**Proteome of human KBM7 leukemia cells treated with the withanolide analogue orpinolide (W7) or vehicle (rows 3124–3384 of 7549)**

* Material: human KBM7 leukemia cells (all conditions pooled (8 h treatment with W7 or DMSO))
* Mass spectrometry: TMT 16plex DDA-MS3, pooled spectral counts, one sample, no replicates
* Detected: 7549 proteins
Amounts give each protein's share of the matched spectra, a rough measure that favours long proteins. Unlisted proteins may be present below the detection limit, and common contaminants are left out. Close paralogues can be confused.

| gene | protein id | protein | share (ppm) |
| --- | --- | --- | --- |
| DHCR7 | Q9UBM7 | 7-dehydrocholesterol reductase | 85 |
| PIN4 | Q9Y237 | Peptidyl-prolyl cis-trans isomerase NIMA-interacting 4 | 85 |
| MRPS18B | Q9Y676 | Small ribosomal subunit protein mS40 | 85 |
| PTGFRN | Q9P2B2 | Prostaglandin F2 receptor negative regulator | 85 |
| GTSE1 | Q9NYZ3 | G2 and S phase-expressed protein 1 | 85 |
| VPS33B | Q9H267 | Vacuolar protein sorting-associated protein 33B | 85 |
| ASPSCR1 | Q9BZE9 | Tether containing UBX domain for GLUT4 | 85 |
| RAB11FIP5 | Q9BXF6 | Rab11 family-interacting protein 5 | 85 |
| CCDC186 | Q7Z3E2 | Coiled-coil domain-containing protein 186 | 85 |
| ZNF280D | Q6N043 | Zinc finger protein 280D | 85 |
| CARMIL2 | Q6F5E8 | Capping protein, Arp2/3 and myosin-I linker protein 2 | 85 |
| PARP10 | Q53GL7 | Protein mono-ADP-ribosyltransferase PARP10 | 85 |
| STRN3 | Q13033 | Striatin-3 | 85 |
| NES | P48681 | Nestin | 80 |
| DNAJC17 | Q9NVM6 | DnaJ homolog subfamily C member 17 | 80 |
| SLC12A2 | P55011 | Solute carrier family 12 member 2 | 80 |
| BLTP3B | A0JNW5 | Bridge-like lipid transfer protein family member 3B | 80 |
| CCP110 | O43303 | Centriolar coiled-coil protein of 110 kDa | 80 |
| JAK1 | P23458 | Tyrosine-protein kinase JAK1 | 80 |
| BAG5 | Q9UL15 | BAG family molecular chaperone regulator 5 | 80 |
| ATP5F1E | P56381 | ATP synthase F(1) complex subunit epsilon, mitochondrial | 80 |
| PRR12 | Q9ULL5 | Proline-rich protein 12 | 80 |
| MAD2L1 | Q13257 | Mitotic spindle assembly checkpoint protein MAD2A | 80 |
| DDAH1 | O94760 | N(G),N(G)-dimethylarginine dimethylaminohydrolase 1 | 80 |
| DHFR | P00374 | Dihydrofolate reductase | 80 |
| TGFB1 | P01137 | Transforming growth factor beta-1 proprotein | 80 |
| CHM | P24386 | Rab proteins geranylgeranyltransferase component A 1 | 80 |
| YY1 | P25490 | Transcriptional repressor protein YY1 | 80 |
| PPM1F | P49593 | Protein phosphatase 1F | 80 |
| ARL6IP4 | Q66PJ3 | ADP-ribosylation factor-like protein 6-interacting protein 4 | 80 |
| PLXNA1 | Q9UIW2 | Plexin-A1 | 80 |
| ERI1 | Q8IV48 | 3'-5' exoribonuclease 1 | 80 |
| ENAH | Q8N8S7 | Protein enabled homolog | 80 |
| SRFBP1 | Q8NEF9 | Serum response factor-binding protein 1 | 80 |
| RIN3 | Q8TB24 | Ras and Rab interactor 3 | 80 |
| UTP4 | Q969X6 | U3 small nucleolar RNA-associated protein 4 homolog | 80 |
| TMEM209 | Q96SK2 | Transmembrane protein 209 | 80 |
| SUV39H1 | O43463 | Histone-lysine N-methyltransferase SUV39H1 | 80 |
| PLOD2 | O00469 | Procollagen-lysine,2-oxoglutarate 5-dioxygenase 2 | 80 |
| PFKFB3 | Q16875 | 6-phosphofructo-2-kinase/fructose-2,6-bisphosphatase 3 | 80 |
| MED14 | O60244 | Mediator of RNA polymerase II transcription subunit 14 | 80 |
| BRD2 | P25440 | Bromodomain-containing protein 2 | 80 |
| POLR3D | P05423 | DNA-directed RNA polymerase III subunit RPC4 | 80 |
| ALDH4A1 | P30038 | Delta-1-pyrroline-5-carboxylate dehydrogenase, mitochondrial | 80 |
| IRAG2 | Q12912 | Inositol 1,4,5-triphosphate receptor associated 2 | 80 |
| R3HDM1 | Q15032 | R3H domain-containing protein 1 | 80 |
| BRAT1 | Q6PJG6 | Integrator complex assembly factor BRAT1 | 80 |
| LRSAM1 | Q6UWE0 | E3 ubiquitin-protein ligase LRSAM1 | 80 |
| UBR3 | Q6ZT12 | E3 ubiquitin-protein ligase UBR3 | 80 |
| MCM10 | Q7L590 | Protein MCM10 homolog | 80 |
| KSR1 | Q8IVT5 | Kinase suppressor of Ras 1 | 80 |
| ACSF2 | Q96CM8 | Medium-chain acyl-CoA ligase ACSF2, mitochondrial | 80 |
| UPF3B | Q9BZI7 | Regulator of nonsense transcripts 3B | 80 |
| MRPL39 | Q9NYK5 | Large ribosomal subunit protein mL39 | 80 |
| DPYD | Q12882 | Dihydropyrimidine dehydrogenase [NADP(+)] | 80 |
| CTBP1 | Q13363 | C-terminal-binding protein 1 | 80 |
| PAAF1 | Q9BRP4 | Proteasomal ATPase-associated factor 1 | 80 |
| DCUN1D1 | Q96GG9 | DCN1-like protein 1 | 80 |
| DNAJC5 | Q9H3Z4 | DnaJ homolog subfamily C member 5 | 80 |
| PLEKHF2 | Q9H8W4 | Pleckstrin homology domain-containing family F member 2 | 80 |
| YTHDF2 | Q9Y5A9 | YTH domain-containing family protein 2 | 80 |
| OFD1 | O75665 | Centriole and centriolar satellite protein OFD1 | 80 |
| ENSEMBL:ENSBTAP00000007350 | ENSEMBL:ENSBTAP00000007350 | (Bos taurus) similar to Complement C4-A precursor | 80 |
| KDM4A | O75164 | Lysine-specific demethylase 4A | 80 |
| RPS26 | P62854 | Small ribosomal subunit protein eS26 | 80 |
| UBE2D2 | P62837 | Ubiquitin-conjugating enzyme E2 D2 | 80 |
| PSMB3 | P49720 | Proteasome subunit beta type-3 | 80 |
| NDUFA4 | O00483 | Cytochrome c oxidase subunit NDUFA4 | 80 |
| USP1 | O94782 | Ubiquitin carboxyl-terminal hydrolase 1 | 80 |
| IREB2 | P48200 | Iron-responsive element-binding protein 2 | 80 |
| EPHB4 | P54760 | Ephrin type-B receptor 4 | 80 |
| DHX34 | Q14147 | Probable ATP-dependent RNA helicase DHX34 | 80 |
| NADK2 | Q4G0N4 | NAD kinase 2, mitochondrial | 80 |
| VPS35L | Q7Z3J2 | VPS35 endosomal protein-sorting factor-like | 80 |
| NLRX1 | Q86UT6 | NLR family member X1 | 80 |
| RPTOR | Q8N122 | Regulatory-associated protein of mTOR | 80 |
| ICE2 | Q659A1 | Little elongation complex subunit 2 | 80 |
| AHDC1 | Q5TGY3 | Transcription factor Gibbin | 80 |
| FNBP1L | Q5T0N5 | Formin-binding protein 1-like | 80 |
| VPS52 | Q8N1B4 | Vacuolar protein sorting-associated protein 52 homolog | 80 |
| CCDC82 | Q8N4S0 | Coiled-coil domain-containing protein 82 | 80 |
| C11orf54 | Q9H0W9 | Ester hydrolase C11orf54 | 80 |
| HAGH | Q16775 | Hydroxyacylglutathione hydrolase, mitochondrial | 80 |
| ILVBL | A1L0T0 | 2-hydroxyacyl-CoA lyase 2 | 80 |
| UBE2S | Q16763 | Ubiquitin-conjugating enzyme E2 S | 80 |
| BPNT1 | O95861 | 3'(2'),5'-bisphosphate nucleotidase 1 | 80 |
| GTF2F2 | P13984 | General transcription factor IIF subunit 2 | 80 |
| DGKA | P23743 | Diacylglycerol kinase alpha | 80 |
| ACADSB | P45954 | Short/branched chain specific acyl-CoA dehydrogenase, mitochondrial | 80 |
| DRG2 | P55039 | Developmentally-regulated GTP-binding protein 2 | 80 |
| ATP7A | Q04656 | Copper-transporting ATPase 1 | 80 |
| XRCC4 | Q13426 | DNA repair protein XRCC4 | 80 |
| HERC4 | Q5GLZ8 | Probable E3 ubiquitin-protein ligase HERC4 | 80 |
| NT5DC1 | Q5TFE4 | 5'-nucleotidase domain-containing protein 1 | 80 |
| NELFCD | Q8IXH7 | Negative elongation factor C/D | 80 |
| PPHLN1 | Q8NEY8 | Periphilin-1 | 80 |
| LPCAT1 | Q8NF37 | Lysophosphatidylcholine acyltransferase 1 | 80 |
| TCEAL3 | Q969E4 | Transcription elongation factor A protein-like 3 | 80 |
| ZNF830 | Q96NB3 | Zinc finger protein 830 | 80 |
| SELENOO | Q9BVL4 | Protein adenylyltransferase SelO, mitochondrial | 80 |
| PREB | Q9HCU5 | Guanine nucleotide-exchange factor SEC12 | 80 |
| PI4KB | Q9UBF8 | Phosphatidylinositol 4-kinase beta | 80 |
| SAP30BP | Q9UHR5 | SAP30-binding protein | 80 |
| SPIN1 | Q9Y657 | Spindlin-1 | 80 |
| CDK5 | Q00535 | Cyclin-dependent kinase 5 | 80 |
| TUBG1 | P23258 | Tubulin gamma-1 chain | 80 |
| MRPS34 | P82930 | Small ribosomal subunit protein mS34 | 80 |
| DAB2 | P98082 | Disabled homolog 2 | 80 |
| HJURP | Q8NCD3 | Holliday junction recognition protein | 80 |
| HPS3 | Q969F9 | BLOC-2 complex member HPS3 | 80 |
| PCYT2 | Q99447 | Ethanolamine-phosphate cytidylyltransferase | 80 |
| ANAPC1 | Q9H1A4 | Anaphase-promoting complex subunit 1 | 80 |
| CA2 | P00918 | Carbonic anhydrase 2 | 80 |
| STX10 | O60499 | Syntaxin-10 | 80 |
| VPS26B | Q4G0F5 | Vacuolar protein sorting-associated protein 26B | 80 |
| TOMM20 | Q15388 | Mitochondrial import receptor subunit TOM20 homolog | 80 |
| GNAI1 | P63096 | Guanine nucleotide-binding protein G(i) subunit alpha-1 | 80 |
| UQCRQ | O14949 | Cytochrome b-c1 complex subunit 8 | 80 |
| RRP8 | O43159 | Ribosomal RNA-processing protein 8 | 80 |
| RIPK2 | O43353 | Receptor-interacting serine/threonine-protein kinase 2 | 80 |
| RBL2 | Q08999 | Retinoblastoma-like protein 2 | 80 |
| SSH2 | Q76I76 | Protein phosphatase Slingshot homolog 2 | 80 |
| ATAD3B | Q5T9A4 | ATPase family AAA domain-containing protein 3B | 80 |
| CDC123 | O75794 | Translation initiation factor eIF2 assembly protein | 80 |
| MLYCD | O95822 | Malonyl-CoA decarboxylase, mitochondrial | 80 |
| MAOA | P21397 | Amine oxidase [flavin-containing] A | 80 |
| CDC27 | P30260 | Cell division cycle protein 27 homolog | 80 |
| CACTIN | Q8WUQ7 | Splicing factor Cactin | 80 |
| ESS2 | Q96DF8 | Splicing factor ESS-2 homolog | 80 |
| TUBGCP6 | Q96RT7 | Gamma-tubulin complex component 6 | 80 |
| PPAN | Q9NQ55 | Suppressor of SWI4 1 homolog | 80 |
| SEL1L | Q9UBV2 | Protein sel-1 homolog 1 | 80 |
| CDYL | Q9Y232 | Chromodomain Y-like protein | 80 |
| MAP4K5 | Q9Y4K4 | Mitogen-activated protein kinase kinase kinase kinase 5 | 80 |
| MARF1 | Q9Y4F3 | Meiosis regulator and mRNA stability factor 1 | 80 |
| POLR2E | P19388 | DNA-directed RNA polymerases I, II, and III subunit RPABC1 | 80 |
| SLC1A4 | P43007 | Neutral amino acid transporter A | 80 |
| BRCC3 | P46736 | Lys-63-specific deubiquitinase BRCC36 | 80 |
| RAB5A | P20339 | Ras-related protein Rab-5A | 80 |
| IL1RAP | Q9NPH3 | Interleukin-1 receptor accessory protein | 80 |
| BMP2K | Q9NSY1 | BMP-2-inducible protein kinase | 80 |
| DNAJC11 | Q9NVH1 | DnaJ homolog subfamily C member 11 | 80 |
| MTPAP | Q9NVV4 | Poly(A) RNA polymerase, mitochondrial | 80 |
| DAAM1 | Q9Y4D1 | Disheveled-associated activator of morphogenesis 1 | 80 |
| HINT2 | Q9BX68 | Adenosine 5'-monophosphoramidase HINT2 | 80 |
| BACC1 | Q8IXM2 | BPTF-associated chromatin complex component 1 | 80 |
| NCBP2 | P52298 | Nuclear cap-binding protein subunit 2 | 80 |
| CD63 | P08962 | CD63 antigen | 80 |
| DENR | O43583 | Density-regulated protein | 80 |
| RRAGC | Q9HB90 | Ras-related GTP-binding protein C | 80 |
| MANF | P55145 | Mesencephalic astrocyte-derived neurotrophic factor | 80 |
| RBBP4 | Q09028 | Histone-binding protein RBBP4 | 80 |
| RAP2C | Q9Y3L5 | Ras-related protein Rap-2c | 80 |
| ERGIC3 | Q9Y282 | Endoplasmic reticulum-Golgi intermediate compartment protein 3 | 80 |
| ARMCX3 | Q9UH62 | Armadillo repeat-containing X-linked protein 3 | 80 |
| GMPR2 | Q9P2T1 | GMP reductase 2 | 80 |
| AGPAT5 | Q9NUQ2 | 1-acyl-sn-glycerol-3-phosphate acyltransferase epsilon | 80 |
| PLIN2 | Q99541 | Perilipin-2 | 80 |
| CBLL1 | Q75N03 | E3 ubiquitin-protein ligase Hakai | 80 |
| HLA-DRB1 | P01911 | HLA class II histocompatibility antigen, DRB1 beta chain | 80 |
| LSAMP | Q13449 | Limbic system-associated membrane protein | 80 |
| URI1 | O94763 | Unconventional prefoldin RPB5 interactor 1 | 80 |
| NECTIN2 | Q92692 | Nectin-2 | 75 |
| QDPR | P09417 | Dihydropteridine reductase | 75 |
| FUNDC2 | Q9BWH2 | FUN14 domain-containing protein 2 | 75 |
| TRAPPC9 | Q96Q05 | Trafficking protein particle complex subunit 9 | 75 |
| TOX4 | O94842 | TOX high mobility group box family member 4 | 75 |
| PRCP | P42785 | Lysosomal Pro-X carboxypeptidase | 75 |
| HINT1 | P49773 | Adenosine 5'-monophosphoramidase HINT1 | 75 |
| MRPS25 | P82663 | Small ribosomal subunit protein mS25 | 75 |
| IDI1 | Q13907 | Isopentenyl-diphosphate Delta-isomerase 1 | 75 |
| QPRT | Q15274 | Nicotinate-nucleotide pyrophosphorylase [carboxylating] | 75 |
| MACC1 | Q6ZN28 | Metastasis-associated in colon cancer protein 1 | 75 |
| PIGK | Q92643 | GPI-anchor transamidase | 75 |
| TAMM41 | Q96BW9 | Phosphatidate cytidylyltransferase, mitochondrial | 75 |
| TMEM30A | Q9NV96 | Cell cycle control protein 50A | 75 |
| KPNA3 | O00505 | Importin subunit alpha-4 | 75 |
| AGRN | O00468 | Agrin | 75 |
| XPC | Q01831 | DNA repair protein complementing XP-C cells | 75 |
| ARHGAP21 | Q5T5U3 | Rho GTPase-activating protein 21 | 75 |
| AKNA | Q7Z591 | Microtubule organization protein AKNA | 75 |
| PEAK1 | Q9H792 | Inactive tyrosine-protein kinase PEAK1 | 75 |
| RMDN3 | Q96TC7 | Regulator of microtubule dynamics protein 3 | 75 |
| GFM2 | Q969S9 | Ribosome-releasing factor 2, mitochondrial | 75 |
| SLAIN2 | Q9P270 | SLAIN motif-containing protein 2 | 75 |
| STAT5B | P51692 | Signal transducer and activator of transcription 5B | 75 |
| GNB2 | P62879 | Guanine nucleotide-binding protein G(I)/G(S)/G(T) subunit beta-2 | 75 |
| TSPYL1 | Q9H0U9 | Testis-specific Y-encoded-like protein 1 | 75 |
| PALD1 | Q9ULE6 | Paladin | 75 |
| UBXN4 | Q92575 | UBX domain-containing protein 4 | 75 |
| CHCHD6 | Q9BRQ6 | MICOS complex subunit MIC25 | 75 |
| NRBP1 | Q9UHY1 | Nuclear receptor-binding protein | 75 |
| CWC15 | Q9P013 | Spliceosome-associated protein CWC15 homolog | 75 |
| EPB41L5 | Q9HCM4 | Band 4.1-like protein 5 | 75 |
| DSN1 | Q9H410 | Kinetochore-associated protein DSN1 homolog | 75 |
| ASCC2 | Q9H1I8 | Activating signal cointegrator 1 complex subunit 2 | 75 |
| GINS4 | Q9BRT9 | DNA replication complex GINS protein SLD5 | 75 |
| PYM1 | Q9BRP8 | Partner of Y14 and mago | 75 |
| CHMP7 | Q8WUX9 | Charged multivesicular body protein 7 | 75 |
| ZFYVE19 | Q96K21 | Abscission/NoCut checkpoint regulator | 75 |
| GTSF1 | Q8WW33 | Gametocyte-specific factor 1 | 75 |
| PIP4K2C | Q8TBX8 | Phosphatidylinositol 5-phosphate 4-kinase type-2 gamma | 75 |
| ANKRD13A | Q8IZ07 | Ankyrin repeat domain-containing protein 13A | 75 |
| RNASEH2B | Q5TBB1 | Ribonuclease H2 subunit B | 75 |
| TST | Q16762 | Thiosulfate sulfurtransferase | 75 |
| AAR2 | Q9Y312 | Protein AAR2 homolog | 75 |
| MRPS7 | Q9Y2R9 | Small ribosomal subunit protein uS7m | 75 |
| NDRG3 | Q9UGV2 | Protein NDRG3 | 75 |
| CNPY3 | Q9BT09 | Protein canopy homolog 3 | 75 |
| ZMAT2 | Q96NC0 | Zinc finger matrin-type protein 2 | 75 |
| NARS2 | Q96I59 | Asparaginyl-tRNA synthetase | 75 |
| PSMG2 | Q969U7 | Proteasome assembly chaperone 2 | 75 |
| PSMF1 | Q92530 | Proteasome inhibitor PI31 subunit | 75 |
| RBPJ | Q06330 | Recombining binding protein suppressor of hairless | 75 |
| PSEN1 | P49768 | Presenilin-1 | 75 |
| CSNK1A1 | P48729 | Casein kinase I isoform alpha | 75 |
| ACADS | P16219 | Short-chain specific acyl-CoA dehydrogenase, mitochondrial | 75 |
| FUCA1 | P04066 | Tissue alpha-L-fucosidase | 75 |
| YKT6 | O15498 | Synaptobrevin homolog YKT6 | 75 |
| SLC16A3 | O15427 | Monocarboxylate transporter 4 | 75 |
| SCAMP1 | O15126 | Secretory carrier-associated membrane protein 1 | 75 |
| PGP | A6NDG6 | Glycerol-3-phosphate phosphatase | 75 |
| BDH1 | Q02338 | D-beta-hydroxybutyrate dehydrogenase, mitochondrial | 75 |
| BUD31 | P41223 | Protein BUD31 homolog | 75 |
| GRN | P28799 | Progranulin | 75 |
| ABL2 | P42684 | Tyrosine-protein kinase ABL2 | 75 |
| EXOC6 | Q8TAG9 | Exocyst complex component 6 | 75 |
| ATL2 | Q8NHH9 | Atlastin-2 | 75 |
| CMAS | Q8NFW8 | N-acylneuraminate cytidylyltransferase | 75 |
| SLAIN1 | Q8ND83 | SLAIN motif-containing protein 1 | 75 |
| JMY | Q8N9B5 | Junction-mediating and -regulatory protein | 75 |
| ASPM | Q8IZT6 | Abnormal spindle-like microcephaly-associated protein | 75 |
| HPS6 | Q86YV9 | BLOC-2 complex member HPS6 | 75 |
| PRPF38B | Q5VTL8 | Pre-mRNA-splicing factor 38B | 75 |
| NCBP3 | Q53F19 | Nuclear cap-binding protein subunit 3 | 75 |
| PIK3CB | P42338 | Phosphatidylinositol 4,5-bisphosphate 3-kinase catalytic subunit beta isoform | 75 |
| AKT2 | P31751 | RAC-beta serine/threonine-protein kinase | 75 |
| ENG | P17813 | Endoglin | 75 |
| TADA3 | O75528 | Transcriptional adapter 3 | 75 |
| ZNF280C | Q8ND82 | Zinc finger protein 280C | 75 |
| PKN2 | Q16513 | Serine/threonine-protein kinase N2 | 75 |
| GUSB | P08236 | Beta-glucuronidase | 75 |
| CEP164 | Q9UPV0 | Centrosomal protein of 164 kDa | 75 |
| DOT1L | Q8TEK3 | Histone-lysine N-methyltransferase, H3 lysine-79 specific | 75 |
| MROH1 | Q8NDA8 | Maestro heat-like repeat-containing protein family member 1 | 75 |
| PIK3CA | P42336 | Phosphatidylinositol 4,5-bisphosphate 3-kinase catalytic subunit alpha isoform | 75 |
| RERE | Q9P2R6 | Arginine-glutamic acid dipeptide repeats protein | 75 |
| PRKCA | P17252 | Protein kinase C alpha type | 75 |
| STK3 | Q13188 | Serine/threonine-protein kinase 3 | 75 |
| PPP4R3B | Q5MIZ7 | Serine/threonine-protein phosphatase 4 regulatory subunit 3B | 75 |
| CDK9 | P50750 | Cyclin-dependent kinase 9 | 75 |
| UAP1L1 | Q3KQV9 | UDP-N-acetylhexosamine pyrophosphorylase-like protein 1 | 75 |
| GIPC1 | O14908 | PDZ domain-containing protein GIPC1 | 75 |
| GNPAT | O15228 | Dihydroxyacetone phosphate acyltransferase | 75 |
| EIF4E2 | O60573 | Eukaryotic translation initiation factor 4E type 2 | 75 |
| KRAS | P01116 | GTPase KRas | 75 |
| MTPN | P58546 | Myotrophin | 75 |
| ERLIN1 | O75477 | Erlin-1 | 75 |
| DCAF8 | Q5TAQ9 | DDB1- and CUL4-associated factor 8 | 75 |
| GPRC5C | Q9NQ84 | G-protein coupled receptor family C group 5 member C | 75 |
| IFIH1 | Q9BYX4 | Interferon-induced helicase C domain-containing protein 1 | 75 |